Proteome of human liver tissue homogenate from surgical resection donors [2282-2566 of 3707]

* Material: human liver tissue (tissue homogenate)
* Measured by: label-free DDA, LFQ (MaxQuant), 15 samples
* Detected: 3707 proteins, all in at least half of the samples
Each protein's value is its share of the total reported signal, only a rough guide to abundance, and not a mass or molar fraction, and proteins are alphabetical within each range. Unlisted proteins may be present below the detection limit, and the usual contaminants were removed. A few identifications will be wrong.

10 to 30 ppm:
ABC-type organic anion transporter ABCA8 (ABCA8); Monoacylglycerol lipase ABHD6 (ABHD6); Abl interactor 2 (ABI2); Isobutyryl-CoA dehydrogenase, mitochondrial (ACAD8); Acyl-CoA-binding domain-containing protein 4 (ACBD4); Adipogenesis regulatory factor (ADIRF); Adenylosuccinate synthetase isozyme 2 (ADSS2); Alkylglycerol monooxygenase (AGMO); Activator of 90 kDa heat shock protein ATPase homolog 1 (AHSA1); RAC-alpha serine/threonine-protein kinase (AKT1); CD166 antigen (ALCAM); Dolichyl pyrophosphate Man9GlcNAc2 alpha-1,3-glucosyltransferase (ALG6); Ankyrin repeat domain-containing protein 35 (ANKRD35); Acidic leucine-rich nuclear phosphoprotein 32 family member E (ANP32E); DCC-interacting protein 13-alpha (APPL1); Serine/threonine-protein kinase A-Raf (ARAF).
Brefeldin A-inhibited guanine nucleotide-exchange protein 2 (ARFGEF2); Arfaptin-1 (ARFIP1); ADP-ribosylation factor-like protein 8A (ARL8A); Armadillo repeat-containing protein 1 (ARMC1); Armadillo repeat-containing protein 10 (ARMC10); Activating signal cointegrator 1 complex subunit 3 (ASCC3); Plasma membrane calcium-transporting ATPase 1 (ATP2B1); V-type proton ATPase 116 kDa subunit a 1 (ATP6V0A1); V-type proton ATPase subunit C 1 (ATP6V1C1); V-type proton ATPase subunit G 1 (ATP6V1G1); V-type proton ATPase subunit H (ATP6V1H); Methylglutaconyl-CoA hydratase, mitochondrial (AUH); Lipid droplet-regulating VLDL assembly factor AUP1 (AUP1); Bcl-2-associated transcription factor 1 (BCLAF1); Bleomycin hydrolase (BLMH); Lys-63-specific deubiquitinase BRCC36 (BRCC3).
Transcription factor BTF3 homolog 4 (BTF3L4); Complement C4-A (C4A); Caspase-6 (CASP6); Chromobox protein homolog 3 (CBX3); CD59 glycoprotein (CD59); CD63 antigen (CD63); CD99 antigen (CD99); Complement factor H-related protein 1 (CFHR1); Coiled-coil-helix-coiled-coil-helix domain-containing protein 2 (CHCHD2/CHCHD2P9); Probable cytosolic iron-sulfur protein assembly protein CIAO1 (CIAO1); Cytoskeleton-associated protein 5 (CKAP5); CAP-Gly domain-containing linker protein 1 (CLIP1); Calponin-2 (CNN2); Cytochrome c oxidase assembly factor 6 homolog (COA6); Collagen alpha-1(XII) chain (COL12A1); Collagen alpha-1(IV) chain (COL4A1).
Procollagen galactosyltransferase 1 (COLGALT1); COMM domain-containing protein 2 (COMMD2); COMM domain-containing protein 9 (COMMD9); COP9 signalosome complex subunit 6 (COPS6); COP9 signalosome complex subunit 7a (COPS7A); Cleavage and polyadenylation specificity factor subunit 7 (CPSF7); Cysteine-rich protein 2 (CRIP2); Casein kinase II subunit alpha (CSNK2A1/CSNK2A3); Cullin-2 (CUL2); Cytochrome P450 2C18 (CYP2C18); Cytochrome P450 2J2 (CYP2J2); Dystroglycan 1 (DAG1); DAZ-associated protein 1 (DAZAP1); Dephospho-CoA kinase domain-containing protein (DCAKD); Dynactin subunit 3 (DCTN3); Protein diaphanous homolog 2 (DIAPH2).
Disks large homolog 1 (DLG1); DnaJ homolog subfamily C member 13 (DNAJC13); DnaJ homolog subfamily C member 8 (DNAJC8); Eukaryotic translation elongation factor 1 epsilon-1 (EEF1E1); Eukaryotic translation initiation factor 1 (EIF1/EIF1B); Translation initiation factor eIF2B subunit alpha (EIF2B1); Translation initiation factor eIF2B subunit beta (EIF2B2); ELMO domain-containing protein 2 (ELMOD2); Elongator complex protein 1 (ELP1); Enolase-phosphatase E1 (ENOPH1); Glutamyl aminopeptidase (ENPEP); Espin (ESPN); Junctional adhesion molecule A (F11R); Coagulation factor XIII A chain (F13A1); Fatty acid-binding protein, heart (FABP3); Fatty acid-binding protein 5 (FABP5).
Protein FAM136A (FAM136A); Protein FAM8A1 (FAM8A1); Protein FAM98A (FAM98A); Ficolin-3 (FCN3); FHF complex subunit HOOK interacting protein 2A (FHIP2A); FAD synthase (FLAD1); Protein farnesyltransferase/geranylgeranyltransferase type-1 subunit alpha (FNTA); Ras GTPase-activating protein-binding protein 2 (G3BP2); Cyclin-G-associated kinase (GAK); N-acetylgalactosamine-6-sulfatase (GALNS); Golgi-specific brefeldin A-resistance guanine nucleotide exchange factor 1 (GBF1); GMP synthase [glutamine-hydrolyzing] (GMPS); Guanine nucleotide-binding protein G(q) subunit alpha (GNAQ); N-acetylglucosamine-6-sulfatase (GNS); Golgin subfamily A member 2 (GOLGA2); Golgi pH regulator A (GPR89A/GPR89B).
Glutamate receptor-interacting protein 1 (GRIP1); Glycogenin-1 (GYG1); HBS1-like protein (HBS1L); E3 ubiquitin-protein ligase HECTD3 (HECTD3); Protein HGH1 homolog (HGH1); Hepatocyte growth factor-regulated tyrosine kinase substrate (HGS); Heterogeneous nuclear ribonucleoprotein H (HNRNPH1); Hippocalcin-like protein 1 (HPCAL1/HPCA); HCLS1-binding protein 3 (HS1BP3); Heat shock protein beta-6 (HSPB6); Putative hydroxypyruvate isomerase (HYI); Isoamyl acetate-hydrolyzing esterase 1 homolog (IAH1); Probable gluconokinase (IDNK); Immediate early response 3-interacting protein 1 (IER3IP1); Antiviral innate immune response effector IFIT1 (IFIT1); Immunoglobulin heavy constant gamma 4 (IGHG4).
Inositol monophosphatase 1 (IMPA1); Inhibin beta E chain (INHBE); Inositol-3-phosphate synthase 1 (ISYNA1); E3 ubiquitin-protein ligase Itchy homolog (ITCH); Integrin alpha-5 (ITGA5); Integrin beta-2 (ITGB2); Inosine triphosphate pyrophosphatase (ITPA); KN motif and ankyrin repeat domain-containing protein 2 (KANK2); ER lumen protein-retaining receptor 2 (KDELR2/KDELR1); Sickle tail protein homolog (KIAA1217); Uncharacterized protein KIAA2013 (KIAA2013); Importin subunit alpha-7 (KPNA6); Ragulator complex protein LAMTOR3 (LAMTOR3); LanC-like protein 2 (LANCL2); Lipopolysaccharide-binding protein (LBP); Lck interacting transmembrane adaptor 1 (LIME1).
LIM and senescent cell antigen-like-containing domain protein 1 (LIMS1); Protein lin-7 homolog C (LIN7C); Hepatic triacylglycerol lipase (LIPC); LLGL scribble cell polarity complex component 2 (LLGL2); Lon protease homolog 2, peroxisomal (LONP2); Acyl-CoA:lysophosphatidylglycerol acyltransferase 1 (LPGAT1); Leucine-rich repeat-containing protein 40 (LRRC40); U6 snRNA-associated Sm-like protein LSm2 (LSM2); U6 snRNA-associated Sm-like protein LSm6 (LSM6); U6 snRNA-associated Sm-like protein LSm8 (LSM8); Luc7-like protein 3 (LUC7L3); Protein MAL2 (MAL2); Dual specificity mitogen-activated protein kinase kinase 2 (MAP2K2); Mitogen-activated protein kinase 14 (MAPK14); Microtubule-associated protein RP/EB family member 2 (MAPRE2); Methionine--tRNA ligase, mitochondrial (MARS2).
Magnesium-dependent phosphatase 1 (MDP1); Methyl-CpG-binding protein 2 (MECP2); Mitofusin-2 (MFN2); Alpha-1,3-mannosyl-glycoprotein 2-beta-N-acetylglucosaminyltransferase (MGAT1); Mitochondrial intermediate peptidase (MIPEP); Neprilysin (MME); MMS19 nucleotide excision repair protein homolog (MMS19); Protein MON2 homolog (MON2); Large ribosomal subunit protein mL39 (MRPL39); Large ribosomal subunit protein mL46 (MRPL46); Small ribosomal subunit protein mS34 (MRPS34); Serine/threonine-protein kinase mTOR (MTOR); Mitochondrial transcription rescue factor 1 (MTRES1); MYG1 exonuclease (MYG1); N-alpha-acetyltransferase 50 (NAA50); Glutamine-dependent NAD(+) synthetase (NADSYN1).
NEDD8-activating enzyme E1 regulatory subunit (NAE1); Alpha-N-acetylgalactosaminidase (NAGA); Gamma-soluble NSF attachment protein (NAPG); Serine/threonine-protein kinase Nek9 (NEK9); Nidogen-1 (NID1); NIF3-like protein 1 (NIF3L1); Nicotinamide riboside kinase 1 (NMRK1); RNA cytosine C(5)-methyltransferase NSUN2 (NSUN2); ADP-ribose pyrophosphatase, mitochondrial (NUDT9); Nuclear pore complex protein Nup155 (NUP155); Nuclear pore complex protein Nup205 (NUP205); Nuclear pore complex protein Nup93 (NUP93); Protein odr-4 homolog (ODR4); Protein O-GlcNAcase (OGA); Optineurin (OPTN); ORM1-like protein 3 (ORMDL3).
tRNA N6-adenosine threonylcarbamoyltransferase (OSGEP); Polyadenylate-binding protein-interacting protein 1 (PAIP1); 4'-phosphopantetheine phosphatase (PANK4); Programmed cell death protein 5 (PDCD5); 2',5'-phosphodiesterase 12 (PDE12); Peroxisomal membrane protein PEX14 (PEX14); Peroxisomal biogenesis factor 3 (PEX3); Prefoldin subunit 5 (PFDN5); Phosphoglucomutase-like protein 5 (PGM5); Group XIIB secretory phospholipase A2-like protein (PLA2G12B); Perilipin-1 (PLIN1); Plexin-B2 (PLXNB2); Pinin (PNN); Polyribonucleotide nucleotidyltransferase 1, mitochondrial (PNPT1); Periostin (POSTN); Platelet basic protein (PPBP).
Serine/threonine-protein phosphatase 2A 56 kDa regulatory subunit delta isoform (PPP2R5D); Serine/threonine-protein phosphatase 4 regulatory subunit 3A (PPP4R3A); Protein arginine N-methyltransferase 1 (PRMT1); 26S proteasome non-ATPase regulatory subunit 9 (PSMD9); Tyrosine-protein phosphatase non-receptor type 11 (PTPN11); Tyrosine-protein phosphatase non-receptor type 6 (PTPN6); Putative peptidyl-tRNA hydrolase PTRHD1 (PTRHD1); Pseudouridine-5'-phosphatase (PUDP); Apoptosis-associated speck-like protein containing a CARD (PYCARD); Pyrroline-5-carboxylate reductase 3 (PYCR3); Partner of Y14 and mago (PYM1); KH domain-containing RNA-binding protein QKI (QKI); Ras-related protein Rab-27A (RAB27A); Ras-related protein Rab-35 (RAB35); Ras-related protein Rab-5A (RAB5A); Ras-related protein Rab-8B (RAB8B).
DNA repair protein RAD50 (RAD50); E3 SUMO-protein ligase RanBP2 (RANBP2/RGPD5); Histone-binding protein RBBP4 (RBBP4); Retinol dehydrogenase 10 (RDH10); Rho-associated protein kinase 1 (ROCK1); Rho-associated protein kinase 2 (ROCK2); Large ribosomal subunit protein eL37 (RPL37); Putative ribosomal protein eL39-like 5 (RPL39P5/RPL39); Small ribosomal subunit protein eS4, Y isoform 1 (RPS4Y1); RNA 3'-terminal phosphate cyclase (RTCA); RUS family member 1 (RUSF1); Histone deacetylase complex subunit SAP18 (SAP18); Spliceosome associated factor 3, U4/U6 recycling protein (SART3); Stromal cell-derived factor 2-like protein 1 (SDF2L1); Protein transport protein Sec23B (SEC23B); Translocation protein SEC62 (SEC62).
Selenoprotein F (SELENOF); Selenide, water dikinase 1 (SEPHS1); Na(+)/citrate cotransporter (SLC13A5); Proton-coupled zinc antiporter SLC30A1 (SLC30A1); UDP-N-acetylglucosamine transporter (SLC35A3); Nucleotide sugar transporter SLC35D1 (SLC35D1); Zinc transporter ZIP11 (SLC39A11); Solute carrier family 66 member 2 (SLC66A2); STE20-like serine/threonine-protein kinase (SLK); Small acidic protein (SMAP); Spermine synthase (SMS); U1 small nuclear ribonucleoprotein C (SNRPC); Small nuclear ribonucleoprotein F (SNRPF); NHP2-like protein 1 (SNU13); Extracellular superoxide dismutase [Cu-Zn] (SOD3); Squalene monooxygenase (SQLE).
Stabilin-2 (STAB2); StAR-related lipid transfer protein 5 (STARD5); Signal transducer and activator of transcription 5B (STAT5B/STAT5A); Metalloreductase STEAP4 (STEAP4); Syntaxin-12 (STX12); Syntaxin-binding protein 2 (STXBP2); SUN domain-containing protein 2 (SUN2); FACT complex subunit SPT16 (SUPT16H); Surfeit locus protein 1 (SURF1); Synapse-associated protein 1 (SYAP1); Synaptophysin-like protein 1 (SYPL1); Antigen peptide transporter 1 (TAP1); Tubulin-folding cofactor B (TBCB); FAST kinase domain-containing protein 4 (TBRG4); Trans-Golgi network integral membrane protein 2 (TGOLN2); Mitochondrial import inner membrane translocase subunit TIM50 (TIMM50).
Mitochondrial import inner membrane translocase subunit Tim8 B (TIMM8B); Translation machinery-associated protein 7 (TMA7); Transmembrane protein 192 (TMEM192); Dolichyl-diphosphooligosaccharide--protein glycosyltransferase subunit TMEM258 (TMEM258); Transmembrane protein 43 (TMEM43); Transportin-3 (TNPO3); Tensin-2 (TNS2); DNA topoisomerase 1 (TOP1); Transformer-2 protein homolog beta (TRA2B); Multifunctional methyltransferase subunit TRM112-like protein (TRMT112); Elongation factor Ts, mitochondrial (TSFM); Translin-associated protein X (TSNAX); Tetraspanin-9 (TSPAN9); Tubulin alpha-1A chain (TUBA1A/TUBA3E); NEDD8-conjugating enzyme Ubc12 (UBE2M); Ubiquitin-conjugating enzyme E2 variant 2 (UBE2V2).
Ubiquitin-protein ligase E3A (UBE3A); Ubiquitin carboxyl-terminal hydrolase isozyme L5 (UCHL5); Valine--tRNA ligase, mitochondrial (VARS2); Vacuolar protein sorting-associated protein 26B (VPS26B); von Willebrand factor (VWF); WW domain-binding protein 2 (WBP2); Serine/threonine-protein kinase WNK1 (WNK1); Serine/threonine-protein kinase WNK3 (WNK3); Xaa-Pro aminopeptidase 3 (XPNPEP3); Tyrosine--tRNA ligase, mitochondrial (YARS2); Tyrosine-protein kinase Yes (YES1/FYN/SRC); Zinc finger CCCH domain-containing protein 15 (ZC3H15); Zyxin (ZYX).